Oryctolagus cuniculus Prenylcysteine oxidase 1 (PCYOX1)

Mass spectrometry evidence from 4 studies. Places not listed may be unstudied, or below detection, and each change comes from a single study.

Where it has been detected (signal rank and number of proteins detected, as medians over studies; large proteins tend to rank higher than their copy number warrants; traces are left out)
liver — #140 of 800 (3 studies, 93 to 160)
liver (Oryctolagus cuniculus with Rabbit haemorrhagic disease virus) — #180 of 1200 (1 study)
heart left ventricle — #840 of 4300 (1 study)